Title: VSIG10L – Electron transfer flavoprotein subunit beta in Bos taurus [A0A3Q1LKJ8]

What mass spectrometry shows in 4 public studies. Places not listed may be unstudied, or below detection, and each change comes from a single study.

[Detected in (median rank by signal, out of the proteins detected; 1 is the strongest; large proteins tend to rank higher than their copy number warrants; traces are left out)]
• blastocyst	#390 of 2300 (1 study)
• sperm	#450 of 1400 (1 study)
• endometrial epithelial cells	#530 of 1700 (1 study)
• rumen epithelium	#2000 of 3000 (1 study)